**rars1 – Arginine--tRNA ligase, cytoplasmic, Xenopus tropicalis**

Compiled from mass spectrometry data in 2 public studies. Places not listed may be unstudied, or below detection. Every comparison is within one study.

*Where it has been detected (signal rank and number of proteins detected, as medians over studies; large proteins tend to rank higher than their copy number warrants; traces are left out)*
  embryo | #570 of 1900 (1 study)
  toe tip with claw | #1300 of 2100 (1 study)
  back skin | #1400 of 2100 (1 study)
  toe tip | #1600 of 2300 (1 study)